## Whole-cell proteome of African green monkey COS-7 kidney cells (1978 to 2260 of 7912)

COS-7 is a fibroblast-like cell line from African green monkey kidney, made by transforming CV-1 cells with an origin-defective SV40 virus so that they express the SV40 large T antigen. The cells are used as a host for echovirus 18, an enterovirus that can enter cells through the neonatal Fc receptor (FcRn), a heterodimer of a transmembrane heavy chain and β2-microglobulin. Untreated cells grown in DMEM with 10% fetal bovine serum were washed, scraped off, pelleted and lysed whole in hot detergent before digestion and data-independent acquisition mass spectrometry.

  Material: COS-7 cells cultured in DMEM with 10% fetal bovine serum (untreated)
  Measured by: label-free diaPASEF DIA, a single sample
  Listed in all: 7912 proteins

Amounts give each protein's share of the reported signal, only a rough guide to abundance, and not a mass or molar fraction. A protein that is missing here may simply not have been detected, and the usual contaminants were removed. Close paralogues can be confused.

| rank | gene | protein name | share (ppm) |
| --- | --- | --- | --- |
| 1978 | A0A0D9R1K8 | BolA-like protein 2 | 87 |
| 1979 | TSC22D2 | TSC22 domain family member 2 | 87 |
| 1980 | ADD1 | Alpha-adducin | 87 |
| 1981 | GPD2 | Glycerol-3-phosphate dehydrogenase | 86 |
| 1982 | UPF2 | Regulator of nonsense transcripts 2 | 86 |
| 1983 | MYO1E | Myosin IE | 86 |
| 1984 | CRNKL1 | Crooked neck-like protein 1 | 86 |
| 1985 | SNRNP40 | U5 small nuclear ribonucleoprotein 40 kDa protein | 86 |
| 1986 | TEX10 | Testis expressed 10 | 86 |
| 1987 | MMP14 | Matrix metalloproteinase-14 | 86 |
| 1988 | HDGF | Heparin binding growth factor | 86 |
| 1989 | CMAS | N-acylneuraminate cytidylyltransferase | 86 |
| 1990 | GRN | Progranulin | 86 |
| 1991 | POLE3 | DNA polymerase epsilon subunit 3 | 86 |
| 1992 | SEPTIN8 | Septin | 86 |
| 1993 | TNKS1BP1 | Tankyrase 1 binding protein 1 | 86 |
| 1994 | PTGR2 | Prostaglandin reductase 2 | 85 |
| 1995 | RFC5 | Replication factor C subunit 5 | 85 |
| 1996 | MRPL46 | Large ribosomal subunit protein mL46 | 85 |
| 1997 | URB1 | URB1 ribosome biogenesis homolog | 85 |
| 1998 | A0A0D9SBD7 | Mitochondrial pyruvate carrier | 85 |
| 1999 | PRKAR2A | cAMP-dependent protein kinase type II-alpha regulatory subunit | 85 |
| 2000 | ZC3HAV1 | Poly [ADP-ribose] polymerase | 85 |
| 2001 | RAD50 | DNA repair protein RAD50 | 85 |
| 2002 | AHCTF1 | AT-hook containing transcription factor 1 | 85 |
| 2003 | CLASP1 | CLIP-associating protein 1 | 85 |
| 2004 | CHURC1 | Protein Churchill | 85 |
| 2005 | UTP6 | U3 small nucleolar RNA-associated protein 6 homolog | 85 |
| 2006 | MRPS30 | Mitochondrial ribosomal protein S30 | 85 |
| 2007 | FANCI | FA complementation group I | 85 |
| 2008 | CEP85L | Centrosomal protein 85 like | 85 |
| 2009 | SUMO2 | Small ubiquitin-related modifier | 85 |
| 2010 | TMED4 | Transmembrane p24 trafficking protein 4 | 85 |
| 2011 | USP15 | Ubiquitin carboxyl-terminal hydrolase | 85 |
| 2012 | TK1 | Thymidine kinase | 85 |
| 2013 | PHF6 | PHD finger protein 6 | 84 |
| 2014 | BDH1 | D-beta-hydroxybutyrate dehydrogenase, mitochondrial | 84 |
| 2015 | GBE1 | 1,4-alpha-glucan-branching enzyme | 84 |
| 2016 | ZNF326 | DBIRD complex subunit ZNF326 | 84 |
| 2017 | DNAJB6 | DnaJ heat shock protein family (Hsp40) member B6 | 84 |
| 2018 | DYNC1LI2 | Dynein light intermediate chain | 84 |
| 2019 | PLOD2 | Procollagen-lysine,2-oxoglutarate 5-dioxygenase 2 | 84 |
| 2020 | STX12 | Syntaxin-12 | 84 |
| 2021 | FAF1 | FAS-associated factor 1 | 84 |
| 2022 | ENOPH1 | Enolase-phosphatase E1 | 84 |
| 2023 | CUL1 | Cullin-1 | 84 |
| 2024 | COMT | Catechol O-methyltransferase | 84 |
| 2025 | A0A0D9RHG5 | Family with sequence similarity 98 member A | 84 |
| 2026 | COPS7A | COP9 signalosome subunit 7A | 84 |
| 2027 | RBM10 | RNA-binding protein 10 | 84 |
| 2028 | MYL12A | Myosin light chain 12B | 84 |
| 2029 | TCERG1 | Transcription elongation regulator 1 | 84 |
| 2030 | SLK | non-specific serine/threonine protein kinase | 84 |
| 2031 | IQGAP3 | IQ motif containing GTPase activating protein 3 | 84 |
| 2032 | RIF1 | Telomere-associated protein RIF1 | 84 |
| 2033 | A0A0D9RX77 | Phosducin-like protein 3 | 84 |
| 2034 | ALKBH5 | RNA demethylase ALKBH5 | 84 |
| 2035 | LCLAT1 | Lysocardiolipin acyltransferase 1 | 84 |
| 2036 | BCL10 | B-cell lymphoma/leukemia 10 | 84 |
| 2037 | UTP15 | U3 small nucleolar RNA-associated protein 15 homolog | 84 |
| 2038 | GNL1 | Guanine nucleotide-binding protein-like 1 | 84 |
| 2039 | NDUFS4 | NADH dehydrogenase [ubiquinone] iron-sulfur protein 4, mitochondrial | 84 |
| 2040 | TEAD1 | TEA domain transcription factor 1 | 84 |
| 2041 | NRDC | Nardilysin | 84 |
| 2042 | XPOT | Exportin-T | 83 |
| 2043 | NUP160 | Nucleoporin 160 | 83 |
| 2044 | DNAJC2 | DnaJ homolog subfamily C member 2 | 83 |
| 2045 | GNL2 | Nucleolar GTP-binding protein 2 | 83 |
| 2046 | OGT | UDP-N-acetylglucosamine--peptide N-acetylglucosaminyltransferase 110 kDa subunit | 83 |
| 2047 | CBFB | Core-binding factor subunit beta | 83 |
| 2048 | PRPS1 | Ribose-phosphate pyrophosphokinase 1 | 83 |
| 2049 | RBM3 | RNA-binding protein 3 | 83 |
| 2050 | LAS1L | LAS1 like ribosome biogenesis factor | 83 |
| 2051 | APP | Amyloid-beta A4 protein | 83 |
| 2052 | ABCF3 | ATP-binding cassette sub-family F member 3 | 83 |
| 2053 | ARHGEF18 | Rho/Rac guanine nucleotide exchange factor 18 | 83 |
| 2054 | AUP1 | Lipid droplet-regulating VLDL assembly factor AUP1 | 83 |
| 2055 | RAB13 | Ras-related protein Rab-13 | 83 |
| 2056 | MRPS24 | Mitochondrial ribosomal protein S24 | 82 |
| 2057 | BRIX1 | Ribosome biogenesis protein BRX1 homolog | 82 |
| 2058 | MRPL3 | Large ribosomal subunit protein uL3m | 82 |
| 2059 | A0A0D9QUS7 | Uncharacterized protein | 82 |
| 2060 | ALDH16A1 | Aldehyde dehydrogenase family 16 member A1 | 82 |
| 2061 | NUP54 | 54 kDa nucleoporin | 82 |
| 2062 | ADSL | Adenylosuccinate lyase | 82 |
| 2063 | NMD3 | 60S ribosomal export protein NMD3 | 82 |
| 2064 | GNL3 | Guanine nucleotide-binding protein-like 3 | 82 |
| 2065 | KIF23 | Kinesin-like protein | 82 |
| 2066 | RBPJ | Recombination signal binding protein for immunoglobulin kappa J region | 82 |
| 2067 | XPO5 | Exportin-5 | 82 |
| 2068 | DDX56 | Probable ATP-dependent RNA helicase DDX56 | 82 |
| 2069 | MFSD10 | Major facilitator superfamily domain-containing protein 10 | 82 |
| 2070 | RAB8B | small monomeric GTPase | 82 |
| 2071 | A0A0D9RPI5 | C3H1-type domain-containing protein | 82 |
| 2072 | MRPL50 | Large ribosomal subunit protein mL50 | 82 |
| 2073 | TBC1D9B | TBC1 domain family member 9B | 82 |
| 2074 | PPP5C | Serine/threonine-protein phosphatase | 82 |
| 2075 | SQLE | Squalene monooxygenase | 82 |
| 2076 | NDUFA7 | NADH dehydrogenase [ubiquinone] 1 alpha subcomplex subunit 7 | 82 |
| 2077 | ITPR3 | Inositol 1,4,5-trisphosphate receptor | 82 |
| 2078 | PSMD9 | 26S proteasome non-ATPase regulatory subunit 9 | 82 |
| 2079 | SNX18 | Sorting nexin | 82 |
| 2080 | SIPA1 | Signal-induced proliferation-associated protein 1 | 82 |
| 2081 | RALB | small monomeric GTPase | 82 |
| 2082 | RPP25L | Ribonuclease P protein subunit p25-like protein | 82 |
| 2083 | CRTAP | Cartilage-associated protein | 81 |
| 2084 | THOP1 | Thimet oligopeptidase | 81 |
| 2085 | GOLPH3 | Golgi phosphoprotein 3 | 81 |
| 2086 | NKRF | NF-kappa-B-repressing factor | 81 |
| 2087 | CNOT1 | CCR4-NOT transcription complex subunit 1 | 81 |
| 2088 | SMAP1 | Small ArfGAP 1 | 81 |
| 2089 | RAI14 | Retinoic acid induced 14 | 81 |
| 2090 | RBM15 | RNA-binding protein 15 | 81 |
| 2091 | TIPRL | TIP41-like protein | 81 |
| 2092 | NUCB1 | Nucleobindin 1 | 81 |
| 2093 | A0A0D9R3J0 | SWI/SNF related, matrix associated, actin dependent regulator of chromatin, subfamily a, member 4 | 81 |
| 2094 | A0A0D9QY97 | DNA primase | 81 |
| 2095 | USP9X | ubiquitinyl hydrolase 1 | 81 |
| 2096 | FADS1 | Acyl-CoA (8-3)-desaturase | 81 |
| 2097 | CARM1 | Histone-arginine methyltransferase CARM1 | 81 |
| 2098 | KIAA1217 | KIAA1217 | 81 |
| 2099 | SUCLA2 | Succinate-CoA ligase ADP-forming subunit beta | 81 |
| 2100 | SLC4A2 | Anion exchange protein | 81 |
| 2101 | MRPS17 | Small ribosomal subunit protein uS17m | 81 |
| 2102 | STK25 | Serine/threonine-protein kinase 25 | 81 |
| 2103 | GLYR1 | Cytokine-like nuclear factor N-PAC | 81 |
| 2104 | TRAPPC12 | Trafficking protein particle complex subunit 12 | 80 |
| 2105 | SEC24B | SEC24 homolog B, COPII coat complex component | 80 |
| 2106 | CTSA | Carboxypeptidase | 80 |
| 2107 | NOL7 | Nucleolar protein 7 | 80 |
| 2108 | BAX | Apoptosis regulator BAX | 80 |
| 2109 | LEMD3 | Inner nuclear membrane protein Man1 | 80 |
| 2110 | DECR1 | 2,4-dienoyl-CoA reductase [(3E)-enoyl-CoA-producing], mitochondrial | 80 |
| 2111 | MRPL54 | Large ribosomal subunit protein mL54 | 80 |
| 2112 | INTS11 | Integrator complex subunit 11 | 80 |
| 2113 | COPS5 | COP9 signalosome complex subunit 5 | 80 |
| 2114 | MPZL1 | Myelin protein zero like 1 | 80 |
| 2115 | A0A0D9R058 | IF rod domain-containing protein | 80 |
| 2116 | FLOT2 | Flotillin | 80 |
| 2117 | NXF1 | Nuclear RNA export factor 1 | 80 |
| 2118 | ORC3 | Origin recognition complex subunit 3 | 80 |
| 2119 | PRP4K | Serine/threonine-protein kinase PRP4 homolog | 80 |
| 2120 | AFDN | Afadin | 80 |
| 2121 | SUN2 | Sad1 and UNC84 domain containing 2 | 80 |
| 2122 | SYNGR2 | Synaptogyrin | 80 |
| 2123 | MTCH1 | Mitochondrial carrier homolog 1 | 80 |
| 2124 | METTL1 | tRNA (guanine-N(7)-)-methyltransferase | 80 |
| 2125 | ACO1 | Cytoplasmic aconitate hydratase | 80 |
| 2126 | PPP1R8 | Nuclear inhibitor of protein phosphatase 1 | 80 |
| 2127 | TBCD | Tubulin-specific chaperone D | 79 |
| 2128 | RCN2 | Reticulocalbin-2 | 79 |
| 2129 | GTF3C3 | General transcription factor IIIC subunit 3 | 79 |
| 2130 | RNF40 | E3 ubiquitin protein ligase | 79 |
| 2131 | IGBP1 | Immunoglobulin binding protein 1 | 79 |
| 2132 | POMGNT2 | Protein O-linked mannose N-acetylglucosaminyltransferase 2 (beta 1,4-) | 79 |
| 2133 | NLE1 | Notchless protein homolog 1 | 79 |
| 2134 | POLR2K | DNA-directed RNA polymerases I, II, and III subunit RPABC4 | 79 |
| 2135 | POLR2B | DNA-directed RNA polymerase subunit beta | 79 |
| 2136 | CEBPZ | CCAAT/enhancer-binding protein zeta | 79 |
| 2137 | UHRF2 | E3 ubiquitin-protein ligase UHRF | 79 |
| 2138 | KLC1 | Kinesin light chain | 79 |
| 2139 | TSEN34 | tRNA-splicing endonuclease subunit Sen34 | 79 |
| 2140 | PAK1IP1 | p21-activated protein kinase-interacting protein 1 | 79 |
| 2141 | SFXN3 | Sidoreflexin | 79 |
| 2142 | EIF4G3 | Eukaryotic translation initiation factor 4 gamma 3 | 79 |
| 2143 | UTP4 | U3 small nucleolar RNA-associated protein 4 homolog | 79 |
| 2144 | PI4K2A | Phosphatidylinositol 4-kinase type 2 | 79 |
| 2145 | A0A0D9RKR3 | Large ribosomal subunit protein uL29m | 79 |
| 2146 | COL4A1 | Collagen type IV alpha 1 chain | 79 |
| 2147 | MBD2 | Methyl-CpG binding domain protein 2 | 79 |
| 2148 | RMDN1 | Regulator of microtubule dynamics protein 1 | 79 |
| 2149 | NCAPG | Non-SMC condensin I complex subunit G | 78 |
| 2150 | PPP2R5D | Serine/threonine-protein phosphatase 2A 56 kDa regulatory subunit | 78 |
| 2151 | CCDC22 | Coiled-coil domain-containing protein 22 | 78 |
| 2152 | DNAAF5 | Dynein axonemal assembly factor 5 | 78 |
| 2153 | DIMT1 | rRNA adenine N(6)-methyltransferase | 78 |
| 2154 | PDPR | Pyruvate dehydrogenase phosphatase regulatory subunit | 78 |
| 2155 | PMPCA | Mitochondrial-processing peptidase subunit alpha | 78 |
| 2156 | A0A0D9QUP3 | diphosphoinositol-polyphosphate diphosphatase | 78 |
| 2157 | A0A0D9RLK7 | V-type proton ATPase subunit D | 78 |
| 2158 | CIAPIN1 | Anamorsin | 78 |
| 2159 | MYH14 | Myosin heavy chain 14 | 78 |
| 2160 | DMAP1 | DNA methyltransferase 1-associated protein 1 | 78 |
| 2161 | CDH13 | Cadherin 13 | 78 |
| 2162 | CHERP | Calcium homeostasis endoplasmic reticulum protein | 78 |
| 2163 | NOL6 | Nucleolar protein 6 | 78 |
| 2164 | PWP1 | Periodic tryptophan protein 1 homolog | 78 |
| 2165 | SF3B5 | Splicing factor 3B subunit 5 | 78 |
| 2166 | COPS6 | COP9 signalosome complex subunit 6 | 78 |
| 2167 | A0A0D9SBY5 | Ribosome production factor 1 | 78 |
| 2168 | BYSL | Bystin like | 78 |
| 2169 | USP37 | Ubiquitin carboxyl-terminal hydrolase | 78 |
| 2170 | TRIM24 | RING-type E3 ubiquitin transferase | 78 |
| 2171 | ACOT13 | Acyl-coenzyme A thioesterase 13 | 78 |
| 2172 | BCL7C | BAF chromatin remodeling complex subunit BCL7C | 78 |
| 2173 | ATP6AP2 | Renin receptor | 78 |
| 2174 | PURA | Purine rich element binding protein A | 78 |
| 2175 | GALNS | N-acetylgalactosamine-6-sulfatase | 78 |
| 2176 | ABR | Active breakpoint cluster region-related protein | 77 |
| 2177 | OSBPL11 | Oxysterol-binding protein | 77 |
| 2178 | FARS2 | phenylalanine--tRNA ligase | 77 |
| 2179 | AURKB | non-specific serine/threonine protein kinase | 77 |
| 2180 | POFUT2 | GDP-fucose protein O-fucosyltransferase 2 | 77 |
| 2181 | SPECC1 | Sperm antigen with calponin homology and coiled-coil domains 1 | 77 |
| 2182 | NIF3L1 | NIF3-like protein 1 | 77 |
| 2183 | SLC7A1 | Solute carrier family 7 member 1 | 77 |
| 2184 | GGCX | Vitamin K-dependent gamma-carboxylase | 77 |
| 2185 | EMC3 | ER membrane protein complex subunit 3 | 77 |
| 2186 | EPB41L2 | Erythrocyte membrane protein band 4.1 like 2 | 77 |
| 2187 | TMX4 | Thioredoxin related transmembrane protein 4 | 77 |
| 2188 | LEMD2 | LEM domain-containing protein 2 | 77 |
| 2189 | UGCG | Ceramide glucosyltransferase | 77 |
| 2190 | WDHD1 | WD repeat and HMG-box DNA-binding protein 1 | 77 |
| 2191 | SUGP2 | SURP and G-patch domain containing 2 | 77 |
| 2192 | ARID1A | AT-rich interaction domain 1A | 77 |
| 2193 | MYH9 | Myosin-9 | 77 |
| 2194 | CLTCL1 | Clathrin heavy chain | 77 |
| 2195 | AGFG1 | Arf-GAP domain and FG repeat-containing protein 1 | 76 |
| 2196 | DPM1 | Dolichol-phosphate mannosyltransferase subunit 1 | 76 |
| 2197 | EIF2B5 | Translation initiation factor eIF2B subunit epsilon | 76 |
| 2198 | A0A0D9S8X9 | Large ribosomal subunit protein bL20m | 76 |
| 2199 | RCN3 | Reticulocalbin-3 | 76 |
| 2200 | A0A0D9SAH8 | Ragulator complex protein LAMTOR3 | 76 |
| 2201 | OXA1L | OXA1L mitochondrial inner membrane protein | 76 |
| 2202 | DNAJC3 | DnaJ homolog subfamily C member 3 | 76 |
| 2203 | AARSD1 | Alanyl-tRNA editing protein Aarsd1 | 76 |
| 2204 | SH3BGRL | SH3 domain-binding glutamic acid-rich-like protein | 76 |
| 2205 | ATP13A1 | Endoplasmic reticulum transmembrane helix translocase | 76 |
| 2206 | WFS1 | Wolframin | 76 |
| 2207 | AP3D1 | AP-3 complex subunit delta | 76 |
| 2208 | DAPK3 | non-specific serine/threonine protein kinase | 76 |
| 2209 | GNPDA1 | Glucosamine-6-phosphate isomerase | 76 |
| 2210 | P3H1 | procollagen-proline 3-dioxygenase | 76 |
| 2211 | A0A0D9S5Q5 | EF-hand domain-containing protein | 76 |
| 2212 | RNF213 | E3 ubiquitin-protein ligase RNF213 | 76 |
| 2213 | NAGK | N-acetyl-D-glucosamine kinase | 76 |
| 2214 | DHX36 | ATP-dependent DNA/RNA helicase DHX36 | 76 |
| 2215 | PDLIM4 | PDZ and LIM domain protein 4 | 76 |
| 2216 | GSTK1 | Glutathione S-transferase kappa | 76 |
| 2217 | LLGL1 | LLGL scribble cell polarity complex component 1 | 76 |
| 2218 | CFAP20 | Cilia and flagella associated protein 20 | 76 |
| 2219 | RAB23 | Ras-related protein Rab-23 | 76 |
| 2220 | LRRC57 | Leucine-rich repeat-containing protein 57 | 76 |
| 2221 | UFL1 | E3 UFM1-protein ligase 1 | 76 |
| 2222 | PPP1R18 | Protein phosphatase 1 regulatory subunit 18 | 76 |
| 2223 | REEP5 | Receptor expression-enhancing protein | 76 |
| 2224 | MTX1 | Metaxin-1 | 76 |
| 2225 | WDR3 | WD repeat-containing protein 3 | 76 |
| 2226 | GOLT1B | Golgi transport 1B | 76 |
| 2227 | UBAP2 | Ubiquitin associated protein 2 | 76 |
| 2228 | EIF2B2 | Translation initiation factor eIF2B subunit beta | 76 |
| 2229 | QPCTL | glutaminyl-peptide cyclotransferase | 76 |
| 2230 | FDFT1 | Squalene synthase | 75 |
| 2231 | IST1 | IST1 homolog | 75 |
| 2232 | PDF | Peptide deformylase | 75 |
| 2233 | ZC3H14 | Zinc finger CCCH domain-containing protein 14 | 75 |
| 2234 | DCXR | L-xylulose reductase | 75 |
| 2235 | KIFC3 | Kinesin-like protein KIFC3 | 75 |
| 2236 | AGPS | Alkylglycerone-phosphate synthase | 75 |
| 2237 | PCBD2 | 4a-hydroxytetrahydrobiopterin dehydratase | 75 |
| 2238 | ADPRS | ADP-ribosylhydrolase ARH3 | 75 |
| 2239 | TRAM1 | Translocating chain-associated membrane protein | 75 |
| 2240 | KIF15 | Kinesin-like protein KIF15 | 75 |
| 2241 | FASTKD2 | FAST kinase domains 2 | 75 |
| 2242 | HOXD10 | Homeobox protein Hox-C10 | 75 |
| 2243 | MESD | LRP chaperone MESD | 75 |
| 2244 | PUM1 | Pumilio homolog 1 | 75 |
| 2245 | NAA40 | N-alpha-acetyltransferase 40 | 75 |
| 2246 | PALM | Paralemmin-1 | 75 |
| 2247 | CYB5A | Cytochrome b5 | 75 |
| 2248 | DSG2 | Desmoglein 2 | 75 |
| 2249 | NDUFS7 | NADH dehydrogenase [ubiquinone] iron-sulfur protein 7, mitochondrial | 75 |
| 2250 | STAG1 | Cohesin subunit SA | 75 |
| 2251 | PTPN11 | Tyrosine-protein phosphatase non-receptor type | 75 |
| 2252 | CD2BP2 | CD2 antigen cytoplasmic tail-binding protein 2 | 75 |
| 2253 | PEX6 | Peroxisomal ATPase PEX6 | 75 |
| 2254 | NIPBL | Nipped-B protein | 75 |
| 2255 | DNAJC10 | DnaJ homolog subfamily C member 10 | 75 |
| 2256 | A0A0D9RBL4 | Major facilitator superfamily (MFS) profile domain-containing protein | 74 |
| 2257 | GALK1 | Galactokinase | 74 |
| 2258 | ADAM9 | ADAM metallopeptidase domain 9 | 74 |
| 2259 | YES1 | Tyrosine-protein kinase | 74 |
| 2260 | NACC1 | Nucleus accumbens associated 1 | 74 |